Homo sapiens Histone H1.1 (H1-1) (entries 1 to 189 of 379)

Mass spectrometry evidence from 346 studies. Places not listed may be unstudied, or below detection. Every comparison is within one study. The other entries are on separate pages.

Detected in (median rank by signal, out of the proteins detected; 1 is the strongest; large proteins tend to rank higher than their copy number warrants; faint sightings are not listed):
- SEM cells  #28 of 8100 (1 study)
- KCNR cells  #29 of 8700 (1 study)
- MAST109 cells  #42 of 8700 (1 study)
- ERα-CALUX cells  #38 of 4700 (1 study)
- articular chondrocytes  #53 of 7200 (1 study)
- Mast97 cells  #95 of 8700 (1 study)
- breast tumor  #82 of 4600 (5 studies, 27 to 3100)
- tonsil  #60 of 2200 (1 study)
- epithelial cells  #100 of 2900 (1 study)
- placenta  #100 of 2500 (1 study)
- urinary bladder  #140 of 4600 (1 study)
- thyroid  #110 of 2200 (1 study)
- CD4+ T cells  #230 of 7700 (3 studies, 72 to 270)
- trophectoderm-like cells  #240 of 8600 (1 study)
- adrenal gland  #170 of 3600 (1 study)
- seminal vesicle  #140 of 1800 (1 study)
- trigeminal ganglion  #160 of 2300 (1 study)
- pancreatic β-like cell spheroids  #180 of 2400 (1 study)
- ventricular zone  #210 of 2600 (1 study)
- appendix  #210 of 2000 (1 study)
- anus  #240 of 2600 (1 study)
- Huh7 cells  #400 of 7400 (9 studies, middle half 260 to 620)
- BEAS-2B cells  #370 of 5100 (2 studies, 87 to 660)
- Huh7 cells (Homo sapiens with Severe acute respiratory syndrome coronavirus 2)  #450 of 7600 (1 study)
- skin tumor  #320 of 3500 (2 studies, 7 to 630)
- stem cell-derived cerebral organoids  #400 of 5600 (1 study)
- meninges  #360 of 3100 (1 study)
- PNT1A cells  #510 of 5300 (1 study)
- OE33 cells  #490 of 4600 (2 studies, 160 to 820)
- endometrium  #470 of 4000 (1 study)
- kidney organoids  #450 of 3500 (1 study)
- OCI-AML2 cells  #430 of 2700 (1 study)
- SK-MEL-239 cells  #560 of 4700 (1 study)
- cortical plate  #430 of 2600 (1 study)
- NCI-H1975 cells  #830 of 7900 (1 study)
- ovary  #570 of 3600 (2 studies, 30 to 1100)
- Huh1 cells  #740 of 5900 (2 studies, 630 to 850)
- ChiPS4 cells  #600 of 3900 (1 study)
- U2OS cells  #680 of 4800 (20 studies, middle half 390 to 1200)
- SCC-25 cells  #580 of 3300 (1 study)
- Huh7 cells (Homo sapiens with MERS coronavirus)  #910 of 6900 (1 study)
- frontal lobe  #600 of 3000 (1 study)
- medulla oblongata  #620 of 2900 (1 study)
- iPSC-derived cardioids  #850 of 4600 (1 study)
- midbrain organoids  #1000 of 6300 (1 study)
- temporal lobe  #850 of 3800 (1 study)
- iPS cells  #1200 of 7100 (2 studies, 630 to 1700)
- keratinocytes  #910 of 4000 (2 studies, 87 to 1700)
- SK-MEL-28 cells  #1200 of 7000 (2 studies, 550 to 1900)
- MCF10A cells  #1200 of 6800 (6 studies, 81 to 3100)
- HLE-B3 cells  #1000 of 4600 (1 study)
- blastocyst  #1100 of 5800 (1 study)
- occipital cortex  #940 of 3800 (1 study)
- inner foreskin  #370 of 580 (1 study)
- H1975 cells  #860 of 3000 (1 study)
- IGROV1 cells  #1100 of 5200 (1 study)
- outer foreskin  #400 of 600 (1 study)
- MRC-5 cells  #970 of 3500 (1 study)
- testis  #1200 of 5700 (1 study)
- HaCaT cells  #1100 of 3900 (7 studies, 640 to 3400)
- esophagus  #1200 of 4600 (4 studies, 600 to 2200)
- MDA-MB-468 cells  #1300 of 5600 (5 studies, 280 to 1700)
- RPTEC/TERT1 cells  #1000 of 3300 (2 studies, 970 to 1100)
- HBEC3-KT cells  #1200 of 4600 (1 study)
- NUGC cells  #890 of 2200 (1 study)
- A431 cells  #1700 of 8000 (2 studies, 910 to 2500)
- H1944 cells  #1000 of 2700 (1 study)
- induced pluripotent stem cells  #1800 of 7700 (15 studies, middle half 770 to 4000)
- MO3.13 cells  #860 of 1700 (1 study)
- cartilage chondrocytes  #1200 of 3100 (1 study)
- patient-derived tumoroids  #1700 of 6600 (1 study)
- BJ-5ta cells  #1700 of 6400 (1 study)
- ABC-1 cells  #1300 of 3300 (1 study)
- gastric cancer cell lines  #1900 of 7500 (1 study)
- astrocytes (Homo sapiens with Human immunodeficiency virus 1 with Severe acute respiratory syndrome coronavirus 2)  #1700 of 5600 (1 study)
- microglia  #1900 of 7200 (1 study)
- induced hepatocytes  #1700 of 5900 (1 study)
- AC16 cells (Homo sapiens with Severe acute respiratory syndrome coronavirus 2)  #1500 of 4400 (1 study)
- metastatic pancreatic ductal adenocarcinoma tumor  #1900 of 7000 (1 study)
- RH36 cells  #1500 of 4300 (1 study)
- synovial fibroblasts  #1100 of 2200 (1 study)
- BT-20 cells  #2100 of 8100 (1 study)
- fibroblasts  #1800 of 5700 (4 studies, 1500 to 3200)
- astrocytes (Homo sapiens with Severe acute respiratory syndrome coronavirus 2)  #1800 of 5600 (1 study)
- spleen  #1400 of 3200 (1 study)
- pluripotent stem cells  #1800 of 5600 (1 study)
- Huh-7 Lunet cells  #1300 of 2700 (1 study)
- SK-OV-3 cells  #1500 of 3400 (2 studies, 1000 to 1900)
- HFE cells  #1000 of 1700 (1 study)
- TIG-3 cells  #2100 of 6700 (1 study)
- proximal tubular epithelial cells  #2000 of 6400 (1 study)
- HSMM-C3 cells  #1600 of 4100 (1 study)
- CuFi-5 cells  #1500 of 3700 (1 study)
- breast  #2000 of 5900 (1 study)
- amniotic fluid cells  #1400 of 2700 (1 study)
- gingiva  #1000 of 1400 (1 study)
- umbilical vein endothelial cells  #1900 of 5400 (3 studies, 230 to 2700)
- embryonic stem cells  #2300 of 7200 (5 studies, 1100 to 3600)
- Calu-3 cells  #2300 of 7400 (2 studies, 1300 to 3400)
- MDA-MB-435 cells  #1200 of 2000 (1 study)
- luminal progenitor cells  #2100 of 5800 (1 study)
- N/TERT-1 keratinocytes  #2300 of 6900 (1 study)
- HFF-1 cells  #2400 of 7200 (2 studies, 2100 to 2600)
- oral squamous cell carcinoma tissue  #1100 of 1700 (1 study)
- Calu-3 cells (Homo sapiens with Severe acute respiratory syndrome coronavirus 2)  #2400 of 7400 (4 studies, 1400 to 3400)
- HEK293 cells  #2400 of 7200 (13 studies, middle half 2000 to 4800)
- HSC-6 cells  #1600 of 3200 (1 study)
- pelvis bone marrow  #2100 of 5500 (1 study)
- kidney  #1500 of 2700 (2 studies, 230 to 2800)
- skin fibroblasts  #2100 of 5000 (4 studies, 1200 to 2800)
- low-grade serous ovarian carcinoma cell lines  #2200 of 5500 (1 study)
- kidney tubules  #2100 of 5000 (1 study)
- CD8+ CAR-T cells  #2400 of 6400 (1 study)
- JSQ-3 cells  #1700 of 3300 (1 study)
- LM3 cells  #2200 of 5300 (1 study)
- foreskin fibroblasts  #2100 of 4800 (1 study)
- cancer-associated fibroblasts  #2400 of 6400 (1 study)
- skin  #1900 of 4100 (2 studies, 1700 to 2200)
- intracellular in epithelial cells (Pseudomonas aeruginosa with Homo sapiens)  #2000 of 4200 (1 study)
- IMR-90 cells  #2700 of 7500 (1 study)
- CD4+CCR6+ T cells  #2200 of 5000 (1 study)
- HUVEC  #2900 of 8500 (3 studies, 1900 to 4900)
- 2-cell embryo  #2500 of 6100 (1 study)
- Huh7 cells (Homo sapiens with SARS coronavirus)  #2500 of 6500 (1 study)
- aortic endothelial cells  #2900 of 8600 (1 study)
- H4 neuroglioma cells  #1900 of 3500 (1 study)
- KYSE-270 cells  #2900 of 8300 (1 study)
- thymus  #1800 of 3100 (1 study)
- BT-549 cells  #2700 of 7200 (2 studies, 520 to 5000)
- embryoid bodies  #2800 of 7200 (1 study)
- WPMY-1 cells  #1800 of 3100 (1 study)
- SCC61 cells  #1900 of 3300 (1 study)
- A375 cells  #2600 of 6100 (7 studies, 23 to 3900)
- pancreatic duct-like organoids  #2100 of 4200 (1 study)
- bone marrow mesenchymal stem cells  #2800 of 7100 (1 study)
- activated CD4+ T cells  #2000 of 3400 (1 study)
- neural progenitor cells  #2900 of 7500 (2 studies, 1900 to 3900)
- glioblastoma primary cells  #1900 of 3200 (1 study)
- OCI-Ly1 cells  #3000 of 7900 (1 study)
- U1 cells (Homo sapiens with Human immunodeficiency virus 1)  #2700 of 6400 (1 study)
- brain endothelial cells  #3100 of 8500 (1 study)
- RD cells  #3000 of 7700 (2 studies, 1800 to 4100)
- iPSC-derived neurons  #2300 of 4400 (2 studies, 1600 to 3000)
- HFFF-TERT fibroblasts (Homo sapiens with human cytomegalovirus)  #2600 of 5800 (1 study)
- MelJuso cells  #2000 of 3400 (1 study)
- ovarian carcinoma  #2300 of 4400 (1 study)
- U937 cells  #2900 of 6400 (1 study)
- liver sinusoidal endothelial cells  #3000 of 6800 (1 study)
- pericytes (Homo sapiens with Severe acute respiratory syndrome coronavirus 2)  #2900 of 6500 (1 study)
- regulatory T cells  #2000 of 3100 (1 study)
- tumor  #2900 of 6200 (1 study)
- pericytes (Homo sapiens with Human immunodeficiency virus 1 with Severe acute respiratory syndrome coronavirus 2)  #3000 of 6500 (1 study)
- A673 cells  #3000 of 6300 (1 study)
- hepatocytes  #2600 of 4800 (4 studies, 2300 to 2800)
- HFFF-TERT fibroblasts  #3100 of 6900 (2 studies)
- hESC-derived organoids  #3200 of 7200 (1 study)
- iPSC-derived neural cells  #3400 of 8300 (1 study)
- fibroblasts (Homo sapiens with Human betaherpesvirus 5)  #3100 of 6900 (1 study)
- pleura  #2800 of 5500 (1 study)
- HFFF2 cells  #3100 of 6700 (1 study)
- U-87 MG cells  #3400 of 7900 (2 studies, 2900 to 3900)
- Hs 578T cells  #2900 of 5800 (1 study)
- C-28/I2 cells  #2400 of 3800 (1 study)
- liver  #3000 of 6100 (3 studies, 660 to 3400)
- melanoma  #3100 of 6100 (2 studies, 2500 to 3600)
- kidney endothelial cells  #3600 of 8500 (1 study)
- HFFF-TERT fibroblasts (Homo sapiens with Vaccinia virus)  #3300 of 6900 (2 studies, 3200 to 3500)
- craniopharyngioma  #2900 of 5300 (1 study)
- lung  #3300 of 6700 (4 studies, 110 to 6700)
- peripheral blood mononuclear cells  #3200 of 6300 (3 studies, 2500 to 3400)
- ovarian tumor  #3700 of 8100 (2 studies, 3600 to 3700)
- liver endothelial cells  #3800 of 8400 (1 study)
- oral squamous cell carcinoma  #2800 of 4600 (1 study)
- kidney tubulointerstitium  #3400 of 6800 (1 study)
- SCC13 cells  #2800 of 4400 (1 study)
- astrocytes  #3100 of 5600 (1 study)
- HaCaT cells (Homo sapiens with Human alphaherpesvirus 1)  #3400 of 6600 (1 study)
- 1BR3-hTERT cells  #3600 of 7400 (1 study)
- T cells  #2900 of 4800 (2 studies, 2400 to 3500)
- lung endothelial cells  #3900 of 8500 (1 study)
- induced neurons  #4100 of 8700 (2 studies, 2800 to 5300)
- NCI-H1568 cells  #3700 of 7200 (1 study)
- monocytes  #2700 of 3900 (1 study)
- iPSC-derived dopaminergic neurons  #4100 of 8800 (1 study)
- Caco-2 cells (Homo sapiens with Severe acute respiratory syndrome coronavirus 2)  #3800 of 7400 (1 study)
- intermediate monocytes  #2900 of 4100 (1 study)
- Caco-2 cells  #3800 of 7400 (1 study)
- iPSC-derived cardiomyocyte differentiation culture  #3000 of 4400 (1 study)
- CD34+ hematopoietic stem/progenitor cells  #3700 of 7000 (1 study)